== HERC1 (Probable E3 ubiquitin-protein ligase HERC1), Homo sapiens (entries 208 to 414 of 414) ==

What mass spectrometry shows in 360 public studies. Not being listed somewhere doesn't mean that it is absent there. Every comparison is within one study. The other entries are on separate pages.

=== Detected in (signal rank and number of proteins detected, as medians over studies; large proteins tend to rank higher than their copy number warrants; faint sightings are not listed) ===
- Calu-3 cells (Homo sapiens with Severe acute respiratory syndrome coronavirus 2); rank 4400 of 7400 (1 study)
- SNU-C5 cells (Homo sapiens with Escherichia coli); rank 4900 of 9100 (1 study)
- 1BR3-hTERT cells; rank 4400 of 7400 (1 study)
- KM12C cells; rank 4200 of 6800 (1 study)
- A-498 cells; rank 4400 of 7400 (1 study)
- OPM-2 cells; rank 4700 of 8100 (1 study)
- SNU-C5 cells; rank 4600 of 8000 (1 study)
- HT-1080 cells; rank 4800 of 8500 (2 studies, 4100 to 5500)
- NCI-H2030 cells; rank 4600 of 7900 (1 study)
- MDA-MB-231-LM2 cells; rank 3900 of 5600 (1 study)
- CD34+ hematopoietic stem/progenitor cells; rank 4400 of 7000 (1 study)
- SW480 cells; rank 4700 of 7900 (3 studies, 4500 to 6200)
- LP-1 cells; rank 4700 of 8100 (1 study)
- midbrain organoids; rank 4100 of 6300 (1 study)
- lung; rank 5200 of 9800 (2 studies, 5100 to 5300)
- endothelial colony forming cells; rank 4800 of 8300 (1 study)
- OCI-AML3 cells; rank 4100 of 6000 (1 study)
- iPSC-derived midbrain progenitor cells; rank 4300 of 6700 (1 study)
- fibroblasts (Homo sapiens with Human betaherpesvirus 5); rank 4400 of 6900 (1 study)
- lymphoma cell lines; rank 5100 of 9100 (1 study)
- HepG2 cells; rank 4700 of 7800 (6 studies, 2500 to 5900)
- soleus muscle; rank 4000 of 5800 (1 study)
- cancer cell lines; rank 4500 of 7300 (1 study)
- BLM cells; rank 4700 of 7700 (1 study)
- LS1034 cells; rank 4800 of 7900 (1 study)
- SU.86.86 cells; rank 4800 of 7900 (1 study)
- GP2d cells; rank 4300 of 6200 (1 study)
- U-87 MG cells; rank 4700 of 7400 (1 study)
- SW1990 cells; rank 4600 of 7000 (1 study)
- PC-3 cells; rank 4800 of 7600 (3 studies, 4600 to 4900)
- breast tumor; rank 4600 of 6700 (1 study)
- RKO cells; rank 4800 of 7300 (3 studies, 3400 to 5100)
- A2780 cells; rank 4800 of 7300 (1 study)
- Huh7 cells (Homo sapiens with MERS coronavirus); rank 4700 of 6900 (1 study)
- TT cells; rank 5100 of 8100 (1 study)
- foreskin fibroblasts; rank 4900 of 7200 (1 study)
- WM239A cells; rank 4800 of 7200 (1 study)
- H1299 cells; rank 5000 of 7500 (2 studies, 4600 to 5400)
- embryoid bodies; rank 4900 of 7200 (1 study)
- KYSE-270 cells; rank 5300 of 8300 (1 study)
- SEM cells; rank 5300 of 8100 (1 study)
- MEG-01 cells; rank 5100 of 7400 (1 study)
- cholangiocytes; rank 5200 of 7500 (1 study)
- ARPE-19 cells; rank 5600 of 8300 (1 study)
- Flp-In T-REx 293 cells; rank 5600 of 8300 (1 study)
- iPSC-derived cardiomyocytes; rank 6900 of 11000 (1 study)

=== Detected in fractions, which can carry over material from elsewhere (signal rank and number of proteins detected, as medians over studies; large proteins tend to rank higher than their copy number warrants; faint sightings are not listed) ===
- pancreatic stellate cells, culture medium; rank 160 of 1100 (1 study)
- T47D cells, mitochondria; rank 340 of 2100 (1 study)
- MDA-MB-231 cells, mitochondria; rank 340 of 2100 (1 study)
- HEK293T cells, SEC61b-positive ER membrane vesicles; rank 320 of 1700 (1 study)
- MCF-12F cells, mitochondria; rank 410 of 2100 (1 study)
- HEK293T cells, REEP5-positive ER membrane vesicles; rank 610 of 3700 (1 study)
- angular gyrus, sarkosyl-insoluble fraction; rank 1400 of 7500 (1 study)
- HEK293T cells, microsomes; rank 1400 of 5600 (1 study)
- metastatic melanoma tissue, extracellular vesicles; rank 1400 of 6000 (1 study)
- K562 cells, NP-40-soluble fraction; rank 1500 of 5400 (1 study)
- fibroblasts, cytosol (Homo sapiens with Murine respirovirus); rank 1700 of 5900 (1 study)
- fibroblasts, cytosol; rank 1700 of 6100 (1 study)

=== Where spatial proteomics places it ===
- cytosol; NCI-H1568 cells, NCI-H1975 cells, NCI-H2009 cells, NCI-H727 cells, HEK293 cells
- cytosol, including cytoskeleton; HCC827 cells, MCF7 cells, NCI-H322 cells, U251 cells

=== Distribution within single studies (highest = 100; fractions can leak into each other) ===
- MIA PaCa-2 cells 100, SW1990 cells 29, HPAC cells 27, Panc 10.05 cells 26, down to AsPC-1 cells 8
- fractions of HEK293T cells: REEP5-positive ER membrane vesicles 100, microsomes 9, whole 5
- fractions of HEK293T cells: SEC61b-positive ER membrane vesicles 100, microsomes 28, whole 10

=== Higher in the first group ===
- human 22Rv1 prostate cancer cells vs human RWPE-1 benign prostate epithelial cells | 22Rv1 prostate cancer cells vs benign RWPE-1 cells, both in MEM | 1.6-fold (n=3)
- primary B cells isolated from human peripheral blood and cultured | EBV infection (2 days) vs uninfected | 1.4-fold (n=3)
- primary B cells isolated from human peripheral blood and cultured | EBV infection (4 days) vs uninfected | 2.1-fold (n=3)
- primary B cells isolated from human peripheral blood and cultured | EBV infection (7 days) vs uninfected | 2-fold (n=3)
- primary B cells isolated from human peripheral blood and cultured | EBV infection (14 days) vs uninfected | 1.9-fold (n=3)
- primary B cells isolated from human peripheral blood and cultured | EBV infection (28 days) vs uninfected | 1.9-fold (n=3)
- surgically resected breast tissue from patients with triple-negative breast cancer | triple-negative breast tumor vs matched adjacent non-tumor tissue | 1.7-fold (n=9)
- human Calu-3 cells | SARS-CoV-2 infection (24 h) vs mock | 1.5-fold (n=3)
- 10-week cortical organoids differentiated from human induced pluripotent stem cells vs human induced pluripotent stem cells (UCLiOO017-A-1 line) | cortical organoids (BrainPhys medium) vs undifferentiated iPSCs | 1.8-fold (n=3)
- FACS-sorted erythroid cells from in vitro differentiation of human CD34+ hematopoietic stem and progenitor cells | orthochromatic stage vs polychromatophilic stage | 1.6-fold (n=4)
- human hiPSC-derived Ngn2-induced neurons vs human hiPSCs | Ngn2-induced neurons (18 days) vs hiPSCs | 4.9-fold (n=2)
- H9 human embryonic stem cells differentiating into induced neurons by NGN2 induction | day 8 vs day 0 of neuronal differentiation | 1.6-fold (n=2)
- H9 human embryonic stem cells differentiating into induced neurons by NGN2 induction | day 10 vs day 0 of neuronal differentiation | 1.8-fold (n=2)
- H9 human embryonic stem cells differentiating into induced neurons by NGN2 induction | day 12 vs day 0 of neuronal differentiation | 1.8-fold (n=2)
- human iPSC-derived NGN2-induced glial-free excitatory neurons (igNeurons) differentiated from iPSCs | 9 days of differentiation vs undifferentiated iPSCs | 2.9-fold (n=3)
- human iPSC-derived NGN2-induced glial-free excitatory neurons (igNeurons) differentiated from iPSCs | day 40 neurons vs undifferentiated iPSCs | 4.8-fold (n=3)
- human iPSC-derived cells carrying doxycycline-inducible NGN2, cultured feeder-free | day 7 of neuronal induction vs undifferentiated iPSCs | 2-fold (n=3)
- human iPSC-derived cells carrying doxycycline-inducible NGN2, cultured feeder-free | day 14 of neuronal induction vs undifferentiated iPSCs | 2.1-fold (n=3)
- human iPSC-derived cardiomyocytes | day 60 vs day 5 of maturation, wild type | 21-fold (n=3)
- human iPSC-derived cardiomyocytes | day 60 vs day 5 of maturation, cTnC D65A mutant | 8.5-fold (n=3)
- human KOLF2.1J iPSCs differentiated into neurons in culture | day 7 of neuronal differentiation vs undifferentiated iPSCs | 7.9-fold (n=5)
- human KOLF2.1J iPSCs differentiated into neurons in culture | day 10 of neuronal differentiation vs undifferentiated iPSCs | 11-fold (n=5)
- human KOLF2.1J iPSCs differentiated into neurons in culture | day 21 of neuronal differentiation vs undifferentiated iPSCs | 11-fold (n=5)
- human KOLF2.1J iPSCs differentiated into neurons in culture | day 28 of neuronal differentiation vs undifferentiated iPSCs | 8.1-fold (n=5)
- human NGN3-inducible iPSC-derived neurons (NGN3m line) differentiated in culture | day 5 vs day 0 of doxycycline-induced NGN3 differentiation | 2.2-fold (n=3)
- human NGN3-inducible iPSC-derived neurons (NGN3m line) differentiated in culture | day 5 vs day 3 of doxycycline-induced NGN3 differentiation | 1.8-fold (n=3)
- human ReNcell neural stem cells differentiated into neurons | day 18 vs day 0 of neuronal induction, 2D culture | 1.3-fold (n=2)
- human ReNcell neural stem cells differentiated into neurons | day 8 vs day 0 of neuronal induction, 3D culture | 1.5-fold (n=2)
- human ReNcell neural stem cells differentiated into neurons | day 18 vs day 0 of neuronal induction, 3D culture | 1.6-fold (n=2)
- human SH-SY5Y neuroblastoma cells | differentiated vs undifferentiated, wild type | 2.1-fold (n=3)

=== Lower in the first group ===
- BRAF-inhibitor-resistant human A375R melanoma cells selected with PLX4032 vs human A375 melanoma cells | BRAF-inhibitor-resistant A375R vs parental A375, both DMSO-treated | 1.9-fold (n=4)
- brain organoids derived from human induced pluripotent stem cells | prototypic OROV BeAn infection vs mock | 1.6-fold (n=3)
- brain organoids derived from human induced pluripotent stem cells | novel reassortant OROV infection vs mock | 2.1-fold (n=3)
- primary human coronary artery endothelial cells cultured for 7 days | 1% O2 vs 20% O2 for 7 days | quantified only in 20% O2 (n=5)
- human HCT-116 colon cancer cells | CB039 (24 h) vs DMSO | 1.7-fold (n=4)
- human HEK293 wild-type cells | hypoxia (1% O2, 1 week) vs normoxia (21% O2) | 1.9-fold (n=3)
- human HEK293T cells | TIMMDC1 knockout vs wild type | 2.4-fold (n=3)
- human HT-1080 cells | NCGC-6782 (1 µM, 24 h) vs DMSO | 1.6-fold (n=4)
- proliferative early-passage human IMR90 lung fibroblasts | DMAG-17 (3 days) vs untreated | 2.2-fold (n=3)
- induced hepatocytes differentiated from human iPSCs in culture vs human induced pluripotent stem cells | induced hepatocytes vs iPSCs, both control | quantified only in iPSC control (n=5)
- human Ff-I01 iPSCs differentiated into hepatocyte-like cells in 2D culture | day 4 of differentiation vs day 0 iPSCs | 1.6-fold (n=2)
- human Ff-I01 iPSCs differentiated into hepatocyte-like cells in 2D culture | day 7 of differentiation vs day 0 iPSCs | 2.5-fold (n=3)
- human Ff-I01 iPSCs differentiated into hepatocyte-like cells in 2D culture | day 9 of differentiation vs day 0 iPSCs | 1.6-fold (n=3)
- human Ff-I01 iPSCs differentiated into hepatocyte-like cells in 2D culture | day 11 of differentiation vs day 0 iPSCs | 1.4-fold (n=3)
- human K029A melanoma cells | chronic BRAF-inhibitor resistant vs parental, both DMSO-treated | 1.5-fold (n=3)
- human K562 cells with SNORD127 gene inactivated | PMA vs untreated, in SNORD127-inactivated cells | 1.6-fold (n=3)
- liver tissue from patients with hepatocellular carcinoma | hepatocellular carcinoma tumor vs adjacent non-tumor tissue | 3-fold (n=124)
- human PaTu-8902 pancreatic cancer cells | 500 nM brequinar (7 days) vs DMSO | 1.6-fold (n=3)
- human PaTu-8902 pancreatic cancer cells | 5 uM brequinar (7 days) vs DMSO | 1.6-fold (n=3)
- human SUM159 breast cancer cells | MZ1-resistant vs parental | 1.7-fold (n=4)
- human VL-17A cells (HepG2 derivative overexpressing alcohol dehydrogenase and CYP2E1) | 100 mM ethanol for 48 h vs untreated | 1.5-fold (n=5)

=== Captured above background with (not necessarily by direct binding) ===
- anti-HA pull-downs from human A549 cells expressing HA-tagged viral proteins | HA-SARS-CoV ORF3b pull-down vs control pull-down | quantified only in SARS ORF3b (n=4)
- human cells expressing BirA-FLAG fusion proteins, biotin-labelled proteins | EIF4A2-BirA-FLAG BioID vs empty BirA-FLAG BioID | 26-fold (n=2)
- human cells expressing BirA-FLAG fusion proteins, biotin-labelled proteins | EIF4A2-BirA-FLAG BioID vs EGFP-BirA-FLAG BioID | quantified only in EIF4A2 BirA (n=2)
- streptavidin pull-downs of biotinylated ubiquitin probes from human cell lysate | Ub-ADPr probe pull-down vs Ub75 control probe, without H2O2 | quantified only in Ub-ADPr no H2O2 (n=3)
- streptavidin pull-downs of BN2-labeled proteins from human cells with doxycycline-inducible APEX2-ILK | APEX2-ILK induced vs not induced | 2-fold (n=3)
- streptavidin pull-downs of BioID-labelled proteins from human Flp-In T-REx 293 cells | RPAP3 BioID vs EGFP BioID, with FBS | quantified only in RPAP3 FBS (n=3)
- Strep-tag pull-downs from human HEK293 cells | One-STrEP-LGP2 pull-down vs One-STrEP-Cherry pull-down | quantified only in LGP2 bait (n=3)
- anti-FLAG pull-downs from human HEK293 cells transfected with FLAG-tagged constructs | FLAG-POLR3B wild type pull-down vs empty FLAG vector, both with riluzole | quantified only in WT riluzole (n=3)
- APEX2 proximity-labelling streptavidin pull-downs from human HEK293 Flp-In T-REx cells | APEX2-ULK1 vs APEX2 alone, both with non-targeting siRNA | 4.3-fold (n=3)
- Strep-Tactin pull-downs from human HEK293T cell lysate | ubiquitin pull-down vs empty beads | quantified only in ubiquitin (n=3)
- Strep-Tactin pull-downs from human HEK293T whole cell extract | Strep-tagged ubiquitin pull-down vs empty beads | 460-fold (n=3)
- anti-GFP pull-downs from human HEK293T cells transiently expressing GFP-fusion proteins | GFP-TRIB3 pull-down vs GFP alone | 6.5-fold (n=3)
- anti-FLAG pull-downs from human HEK293T cells transfected with N-terminal Strep-Flag-tagged constructs | CEP70 CC1-2 fragment pull-down vs RAF1 control pull-down | 66-fold (n=6)
- anti-GFP pull-downs from human HEK293T cells transfected with GFP constructs | BBS6-GFP pull-down vs GFP alone | quantified only in BBS6 bait (n=4)
- RNA-binding protein pull-downs from human Jurkat T cells co-incubated with EVs from RBE cells | EV RNA-tagged pull-down vs control, 3 h co-incubation | 6-fold (n=3)
- RNA-binding protein pull-downs from human Jurkat T cells co-incubated with EVs from RBE cells | EV RNA-tagged pull-down vs control, 5 h co-incubation | 3.9-fold (n=3)
- StrepTactin pull-downs from in vitro translation reactions in rabbit reticulocyte lysate | TwinStrep-CCT1 pull-down vs mock translation | quantified only in CCT1 bait (n=3)
- StrepTactin pull-downs from in vitro translation reactions in rabbit reticulocyte lysate | TwinStrep-CCT3 pull-down vs mock translation | quantified only in CCT3 bait (n=3)
- StrepTactin pull-downs from in vitro translation reactions in rabbit reticulocyte lysate | TwinStrep-CCT3 vs 3xFLAG-CCT3, StrepTactin pull-downs | quantified only in CCT3 bait (n=3)
- APEX2 proximity-labelling streptavidin pull-downs from human U2OS Flp-In T-REx cells expressing mitochondria-anchored FRB-FIS1 | APEX2-ULK1 wild type vs APEX2 alone, both tethered to mitochondria | 4.4-fold (n=3)

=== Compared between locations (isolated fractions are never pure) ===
- Homo sapiens CD4+ T cells | nucleus vs cytosol, resting cells | 2.5-fold lower (n=3)
- Homo sapiens CD4+ T cells | membrane/organelle fraction vs cytosol, resting cells | 2.4-fold lower (n=3)
- human HEK293T cells expressing cleavable epitope-tagged REEP5 | microsomes vs cell lysate | 1.5-fold higher (n=3)
- human HEK293T cells expressing cleavable epitope-tagged SEC61b | microsomes vs cell lysate | 2.7-fold higher (n=3)
- extracellular vesicles from human MDA-MB-231 breast cancer cells | MoVes vs small EVs | 2.9-fold lower (n=3)

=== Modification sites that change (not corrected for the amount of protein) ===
- K3423 acetylation (Q15751): human HAP1 cells | MS-275 (3 µM, 24 h) vs untreated | 1.3-fold higher (n=3)
- K4174 acetylation (Q15751): human HAP1 cells | MS-275 (3 µM, 6 h) vs untreated | 1.8-fold lower (n=3)
- K4174 acetylation (Q15751): human HAP1 cells | MS-275 (3 µM, 24 h) vs untreated | 2.1-fold lower (n=3)
- S1328 phosphorylation (Q15751): human A549 cells | HBSS starvation (1 h) vs fed DMEM | 2.3-fold lower (n=6)
- S1328 phosphorylation (Q15751): differentiated human SGBS adipocytes at day 12 | 2 µM rosiglitazone vs solvent control | 2.6-fold higher (n=4)
- S1342 phosphorylation (Q15751): human RPE-1 retinal pigment epithelial cells | DYRK1A(WT)-SFB overexpression vs parental | 1.5-fold lower (n=4)
- S1342 phosphorylation (Q15751): human RPE-1 retinal pigment epithelial cells | kinase-dead DYRK1A(K188R)-SFB vs wild-type DYRK1A-SFB overexpression | 1.4-fold higher (n=4)
- S1406 phosphorylation (Q15751): human BL-2 Burkitt lymphoma cells | rapamycin vs DMSO, both with anti-IgM | 2.5-fold lower (n=2)
- S1406 phosphorylation (Q15751): human D425 medulloblastoma cells | Prostetin (250 nM, 1 h) vs DMSO, both stimulated with bFGF | 1.4-fold higher (n=3)
- S1406 phosphorylation (Q15751): human NCI-H358 lung cancer cells | MRTX1257 (24 h) vs DMSO | 3.4-fold lower (n=4)
- S1406 phosphorylation (Q15751): human pancreatic ductal adenocarcinoma cells | copanlisib (24 h) vs vehicle control (24 h) | 5.1-fold lower (n=3)
- S1406 phosphorylation (Q15751): human pancreatic ductal adenocarcinoma cells | copanlisib plus subasumstat (24 h) vs vehicle control (24 h) | 5.4-fold lower (n=3)
- S1406 phosphorylation (Q15751): human retinal pigment epithelial cells | USP7 inhibitor (2 h) vs untreated | 1.8-fold lower (n=3)
- S1406 phosphorylation (Q15751): human retinal pigment epithelial cells | USP7 inhibitor (4 h) vs untreated | 1.9-fold lower (n=2)
- S1428 phosphorylation (Q15751): human HMEC-1 microvascular endothelial cells | calcium ionophore-derived EVs (30 min) vs PBS | 2.1-fold lower (n=3)
- S1491 phosphorylation (Q15751): human A549 cells | HBSS starvation (1 h) vs fed DMEM | 2.7-fold higher (n=6)
- S1491 phosphorylation (Q15751): human Jurkat T cells | activation for 18 h vs unstimulated | 2.5-fold lower (n=3)
- S1491 phosphorylation (Q15751): human OVCAR5 ovarian cancer cells | cisplatin for 24 h vs untreated, V5 control cells | 1.7-fold lower (n=4)
- S1491 phosphorylation (Q15751): human OVCAR5 ovarian cancer cells | cisplatin for 24 h vs untreated, V5-CT45 cells | 2.8-fold lower (n=4)
- S1517 phosphorylation (Q15751): human retinal pigment epithelial cells | okadaic acid vs untreated | 1.5-fold lower (n=3)
- S1521 phosphorylation (Q15751): human Jurkat T cells | activation for 6 h vs unstimulated | 1.8-fold lower (n=3)
- S1521 phosphorylation (Q15751): human retinal pigment epithelial cells | okadaic acid vs untreated | 1.5-fold lower (n=3)
- S1541 phosphorylation (Q15751): washed blood platelets from healthy adult volunteers | CRP-XL (10 µg/ml, 5 min) vs resting | 3.4-fold higher (n=5)
- S1541 phosphorylation (Q15751): human cardiac myocytes (HCM) in culture | 10% serum (10 min) vs untreated | 4.2-fold lower (n=4)
- S1541 phosphorylation (Q15751): human HaCaT cells | 10% serum (10 min) vs untreated | 3.7-fold higher (n=4)
- S1558 phosphorylation (Q15751): human HaCaT cells | 10% serum (10 min) vs untreated | 5.1-fold higher (n=4)
- S2260 phosphorylation (Q15751): human BL-2 Burkitt lymphoma cells | 30 min anti-IgM stimulation vs unstimulated, both with DMSO solvent | 1.7-fold higher (n=2)
- S2260 phosphorylation (Q15751): human PANC-1 pancreatic carcinoma cells | vvDD-IL2 vaccinia virus infection vs mock | 1.3-fold lower (n=4)
- S2422 phosphorylation (Q15751): human BL-2 Burkitt lymphoma cells | 30 min anti-IgM stimulation vs unstimulated, both with DMSO solvent | 1.5-fold higher (n=2)
- S2422 phosphorylation (Q15751): human pluripotent stem cells differentiating into cerebral organoids | 4 days vs 0 min of differentiation | 1.7-fold lower (n=4)
- S2422 phosphorylation (Q15751): human pluripotent stem cells differentiating into cerebral organoids | 8 days vs 0 min of differentiation | 1.6-fold lower (n=4)
- S2422 phosphorylation (Q15751): human SW-480 colorectal adenocarcinoma cells | LB-100 (4 µM, 12 h) vs untreated | 2.8-fold higher (n=4)
- S2705 phosphorylation (Q15751): human BT-474 cells | 10% serum (10 min) vs untreated | 8.3-fold higher (n=4)
- S2705 phosphorylation (Q15751): human cardiac myocytes (HCM) in culture | 10% serum (10 min) vs untreated | 8.2-fold higher (n=4)
- S2710 phosphorylation (Q15751): FACS-sorted erythroid cells from in vitro differentiation of human CD34+ hematopoietic stem and progenitor cells | orthochromatic stage vs polychromatophilic stage | 3.7-fold higher (n=4)
- S2720 phosphorylation (Q15751): human 5637 bladder cancer cells | hypoxia and glucose deprivation vs normoxia and glucose-replete | 2.8-fold lower (n=3)
- S2720 phosphorylation (Q15751): human 59M ovarian cancer cells | CT45 siRNA vs control siRNA, carboplatin | 2.3-fold lower (n=4)
- S2720 phosphorylation (Q15751): human BL-2 Burkitt lymphoma cells | 30 min anti-IgM stimulation vs unstimulated, both with DMSO solvent | 1.4-fold higher (n=2)
- S2720 phosphorylation (Q15751): human coronary artery endothelial cells in culture | VEGFA (15 min) vs untreated | quantified only in VEGFA 15 min (n=4)
- S2720 phosphorylation (Q15751): human DLD-1 cells | 10% serum (10 min) vs untreated | 5-fold higher (n=4)
- S2720 phosphorylation (Q15751): human HaCaT cells | 10% serum (10 min) vs untreated | 1.8-fold higher (n=4)
- S2720 phosphorylation (Q15751): human hepatocellular carcinoma cells, phosphopeptide-enriched | glucagon vs vehicle | 14-fold higher (n=4)
- S2720 phosphorylation (Q15751): human retinal pigment epithelial cells | USP7 inhibitor (2 h) vs untreated | 1.6-fold lower (n=3)
- S2720 phosphorylation (Q15751): human retinal pigment epithelial cells | USP7 inhibitor (4 h) vs untreated | 2.9-fold lower (n=2)
- S2720 phosphorylation (Q15751): human retinal pigment epithelial cells | okadaic acid vs untreated | 1.5-fold lower (n=3)
- S2720 phosphorylation (Q15751): human RPE1 epithelial cells | DYRK1B-SFB overexpression (doxycycline, 36 h) vs DYRK1B control line | 1.3-fold lower (n=2)
- S2720 phosphorylation (Q15751): human skin-derived mast cells cultured from skin | SCF (8 min) vs untreated | 2-fold higher (n=3)
- S2720 phosphorylation (Q15751): human skin-derived mast cells cultured from skin | SCF (30 min) vs untreated | 1.7-fold higher (n=3)
- S2720 phosphorylation (Q15751): human skin-derived mast cells cultured from foreskin tissue | SCF (8 min) vs untreated | 2-fold higher (n=3)
- S2720 phosphorylation (Q15751): human skin-derived mast cells cultured from foreskin tissue | SCF (30 min) vs untreated | 1.7-fold higher (n=3)
- S2723 phosphorylation (Q15751): human HaCaT cells | 10% serum (10 min) vs untreated | 7.2-fold lower (n=4)
- S2738 phosphorylation (Q15751): human RPE-1 retinal pigment epithelial cells | DYRK1A(WT)-SFB overexpression vs parental | 1.6-fold higher (n=4)
- S2738 phosphorylation (Q15751): human RPE-1 retinal pigment epithelial cells | kinase-dead DYRK1A(K188R)-SFB vs wild-type DYRK1A-SFB overexpression | 1.7-fold lower (n=4)
- S3238 phosphorylation (Q15751): human DLD-1 cells | 10% serum (10 min) vs untreated | 4.9-fold lower (n=4)
- S4857 phosphorylation (Q15751): human retinal pigment epithelial cells | USP7 inhibitor (4 h) vs untreated | 1.5-fold lower (n=2)
- S4857 phosphorylation (Q15751): human retinal pigment epithelial cells | okadaic acid vs untreated | 1.7-fold lower (n=3)
- S4857 phosphorylation (Q15751): human RPE1 epithelial cells | DYRK1B-SFB overexpression (doxycycline, 36 h) vs DYRK1B control line | 3-fold lower (n=2)
- S4857 phosphorylation (Q15751): human RPE-1 retinal pigment epithelial cells | kinase-dead DYRK1A(K188R)-SFB vs wild-type DYRK1A-SFB overexpression | 1.5-fold lower (n=4)
- T1429 phosphorylation (Q15751): human cardiac myocytes (HCM) in culture | 10% serum (10 min) vs untreated | 540-fold lower (n=4)
- T1429 phosphorylation (Q15751): human ML-1 cells | 10% serum (10 min) vs untreated | 20-fold lower (n=4)
- T2701 phosphorylation (Q15751): human cardiac myocytes (HCM) in culture | 10% serum (10 min) vs untreated | 1.7-fold lower (n=4)
- T2701 phosphorylation (Q15751): FACS-sorted erythroid cells from in vitro differentiation of human CD34+ hematopoietic stem and progenitor cells | orthochromatic stage vs polychromatophilic stage | 4.4-fold higher (n=4)
- T2701 phosphorylation (Q15751): human HaCaT cells | 10% serum (10 min) vs untreated | 1.5-fold lower (n=4)
- T2701 phosphorylation (Q15751): human RPE1 epithelial cells | DYRK1B-SFB overexpression (doxycycline, 36 h) vs DYRK1B control line | 2-fold higher (n=2)
- T2746 phosphorylation (Q15751): human BT-474 cells | 10% serum (10 min) vs untreated | 190-fold lower (n=4)
- T2746 phosphorylation (Q15751): human HaCaT cells | 10% serum (10 min) vs untreated | 1.5-fold lower (n=4)
- Y2688 phosphotyrosine (Q15751): human TMD8 lymphoma cells expressing BTK | pirtobrutinib vs DMSO in wild-type BTK cells | 1.5-fold higher (n=2)
- Y2688 phosphotyrosine (Q15751): human TMD8 lymphoma cells expressing BTK | pirtobrutinib vs DMSO in BTK L528W cells | 1.4-fold higher (n=3)